Title: higd2a – HIG1 domain family member 2A, mitochondrial in Danio rerio

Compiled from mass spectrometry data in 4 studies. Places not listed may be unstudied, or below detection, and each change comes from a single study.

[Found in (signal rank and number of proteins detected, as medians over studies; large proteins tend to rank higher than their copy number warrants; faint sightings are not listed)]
• heart | no. 600 of 1200 (1 study)
• ventricle | no. 2100 of 5000 (1 study)
• larval trunk | no. 2600 of 5700 (1 study)
• atrium | no. 2600 of 5300 (1 study)
• PAC2 cells | no. 3500 of 6400 (1 study)